Sgcb Beta-sarcoglycan, Mus musculus [P82349]

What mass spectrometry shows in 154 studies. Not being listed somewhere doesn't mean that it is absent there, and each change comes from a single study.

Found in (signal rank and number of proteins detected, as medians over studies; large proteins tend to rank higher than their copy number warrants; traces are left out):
- thoracic aorta: rank 530 of 7900 (1 study)
- aortic root: rank 420 of 2400 (1 study)
- right atrium: rank 670 of 5500 (2 studies, 470 to 880)
- superior mesenteric artery: rank 450 of 2400 (1 study)
- left atrium: rank 710 of 5300 (2 studies, 500 to 930)
- left ventricle: rank 770 of 4700 (6 studies, 470 to 1500)
- gonadal white adipocytes: rank 1000 of 7600 (1 study)
- right ventricle: rank 840 of 4800 (4 studies, 460 to 1500)
- heart left ventricle: rank 720 of 3200 (6 studies, 680 to 2400)
- extensor digitorum longus muscle: rank 750 of 3400 (2 studies, 740 to 750)
- heart infarct border zone: rank 700 of 2900 (1 study)
- aorta: rank 720 of 2800 (6 studies, 300 to 1200)
- adipose tissue: rank 1200 of 6500 (1 study)
- tibialis anterior muscle: rank 670 of 2000 (3 studies, 590 to 1400)
- gonadal adipose tissue: rank 1200 of 6400 (1 study)
- quadriceps muscle: rank 850 of 3100 (3 studies, 760 to 1800)
- heart: rank 950 of 3600 (31 studies, middle half 680 to 1100)
- cardiomyocytes: rank 670 of 1800 (3 studies, 530 to 800)
- sciatic nerve: rank 1300 of 6400 (5 studies, 810 to 2000)
- dorsal root ganglion: rank 1400 of 7900 (3 studies, 880 to 1600)
- flexor digitorum brevis muscle: rank 650 of 1700 (1 study)
- skeletal muscle fibers: rank 650 of 1700 (2 studies, 430 to 880)
- nucleus pulposus: rank 1100 of 4300 (1 study)
- soleus muscle: rank 1100 of 4200 (7 studies, 660 to 1700)
- muscle-tendon junction: rank 1000 of 3400 (1 study)
- stomach: rank 1500 of 7700 (3 studies, 1400 to 4100)
- tendon: rank 1100 of 3600 (1 study)
- skeletal muscle: rank 1100 of 3300 (15 studies, middle half 900 to 1300)
- epididymal white adipose tissue: rank 1400 of 4800 (5 studies, 690 to 2200)
- subcutaneous white adipose tissue: rank 1600 of 6100 (3 studies, 1300 to 3000)
- rectus femoris muscle: rank 1100 of 2700 (1 study)
- gastrocnemius muscle: rank 1200 of 3100 (6 studies, 630 to 1400)
- subcutaneous adipose tissue: rank 1700 of 6200 (2 studies, 1400 to 1900)
- large intestine: rank 2200 of 7300 (1 study)
- visceral adipose tissue: rank 2100 of 6300 (2 studies, 1900 to 2300)
- aortic arch: rank 1200 of 1900 (2 studies, 920 to 1500)
- intestine: rank 2500 of 8000 (1 study)
- back skin dermis: rank 1300 of 1900 (1 study)
- triceps brachii muscle: rank 1300 of 2000 (1 study)
- ear dermis: rank 1300 of 2000 (1 study)
- brown adipose tissue: rank 2000 of 4700 (7 studies, 1400 to 2900)
- colon (Mus musculus with Citrobacter rodentium): rank 2200 of 4700 (1 study)
- diaphragm: rank 2500 of 6100 (1 study)
- muscle: rank 1900 of 3500 (2 studies, 1400 to 2400)
- small intestine: rank 2900 of 6900 (1 study)
- paw skin: rank 2900 of 6900 (2 studies)
- calvarial osteoblasts: rank 2500 of 4800 (1 study)
- colon: rank 3300 of 7500 (3 studies, 2500 to 3800)
- cecum: rank 2600 of 4200 (1 study)
- muscle stem cells: rank 3100 of 5900 (2 studies, 2000 to 4200)
- fibroblasts: rank 3800 of 7900 (1 study)
- lung: rank 3700 of 6800 (10 studies, middle half 2700 to 4300)
- embryonic fibroblasts: rank 3900 of 7700 (7 studies, 2400 to 4500)
- brain: rank 4100 of 7400 (1 study)
- lung fibroblasts: rank 4100 of 7100 (1 study)
- C2C12 cells: rank 4200 of 7200 (1 study)
- NIH-3T3 cells: rank 4300 of 6800 (1 study)
- hippocampus: rank 4300 of 6800 (1 study)
- spleen: rank 4900 of 8300 (3 studies, 3600 to 5300)
- testis: rank 5200 of 8400 (1 study)
- ovary: rank 5500 of 7900 (1 study)

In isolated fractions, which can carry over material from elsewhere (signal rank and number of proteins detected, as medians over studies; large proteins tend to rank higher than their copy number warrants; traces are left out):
- gastrocnemius muscle, soluble fraction: rank 500 of 4300 (1 study)
- gonadal white adipocytes, culture medium: rank 710 of 6900 (1 study)
- skeletal muscle, insoluble fraction: rank 380 of 1800 (1 study)
- heart, membranes: rank 570 of 3800 (2 studies, 540 to 590)
- lung, extracellular vesicles: rank 1100 of 3600 (1 study)
- lung, nuclear extract: rank 1700 of 7400 (1 study)

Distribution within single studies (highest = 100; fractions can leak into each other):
- heart 100, gonadal adipose tissue 88, subcutaneous white adipose tissue 79, skeletal muscle 68, down to spleen 21
- sciatic nerve 100, dorsal root ganglion 46, paw skin 16, dorsal spinal cord 1

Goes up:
- CYLD-deficient vs wild-type, day 4 of reprogramming, in mouse embryonic fibroblasts and early iPSC colonies during reprogramming with Yamanaka factors: 2.4x (n=3)
- high-fat diet-induced obesity vs chow-fed control, in inguinal white adipose tissue of adult male C57BL/6J mice: 1.7x (n=5)
- day 21 vs day 7 of osteogenic differentiation, in matrix vesicles isolated from extracellular matrix of MC3T3-E1 mouse osteoblast cultures: 1.9x (n=3)
- Ndufs4 knockout vs non-targeting control, in allograft tumors of mouse melanoma cells grown in C57BL/6 mice: 1.5x (n=4)
- homozygous R349P desmin knock-in vs wild type, type IIa fibers, in laser-microdissected type IIa fibers of soleus and tibialis anterior muscle from mice: 2.4x (n=3)
- cligosiban vs vehicle gel, both with imiquimod, in back skin of adult mice: 1.5x (n=6)
- early pachytene vs zygotene spermatocytes, in sorted male germ cells from mouse testis: quantified only in Early pachytene (n=3)

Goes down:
- high-fat diet vs normal chow diet, in aorta arch of adult male Ldlr-/- mice: 1.6x (n=5)
- angiotensin II infusion vs saline, in aorta segments of adult male Apoe-/- mice: 1.6x (n=48)
- angiotensin II infusion vs saline, in aorta segments of adult male Ldlr-/- mice: 1.6x (n=48)
- high-fat diet vs regular chow diet, 6 months, in aorta of Ldlr-deficient mice: 2.8x (n=4)
- adenine-induced chronic kidney disease vs control diet, both vehicle-treated, in tibial bone marrow of adult male C57BL/6JCrl mice: 1.7x (n=5)
- germline Ucp1 knockout vs wild type, in brown adipose tissue of adult mice: 1.3x (n=8)
- Hpb infection (day 14) vs naive, in mast cell ST2 cKO mice, in duodenum of adult MCPT5Cre x ST2f/f mast cell ST2 conditional knockout mice: 1.7x (n=4)
- day 3 vs day 0 of reprogramming, wild-type, in mouse embryonic fibroblasts and early iPSC colonies during reprogramming with Yamanaka factors: 6.8x (n=3)
- day 3 vs day 0 of reprogramming, CYLD-deficient, in mouse embryonic fibroblasts and early iPSC colonies during reprogramming with Yamanaka factors: 4.5x (n=3)
- 4 weeks high-fat diet then 4 weeks chow vs 8 weeks regular chow, in epididymal visceral white adipose tissue of mice: quantified only in chow 8 wk (n=5)
- medium from Atg7 knockout adipocytes vs medium from wild type adipocytes, both on high-fat diet, in medium conditioned for 24 h by gonadal white adipose tissue adipocytes from high-fat-diet-fed mice: 7.8x (n=4)
- 24 h 2D culture of primary hepatocytes vs whole liver, in primary hepatocytes isolated from liver of adult male C57BL/6NTac mice and 2D-cultured vs liver of adult male C57BL/6NTac mice: quantified only in Liver (n=8)

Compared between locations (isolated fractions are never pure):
- dorsal spinal cord vs dorsal root ganglia, in Mus musculus: 31x lower (n=6)
- lung vs liver, ZT7, in Mus musculus nuclear extract: quantified only in Lung ZT7 (n=3)
- lung vs liver, ZT10, in Mus musculus nuclear extract: 12x higher (n=3)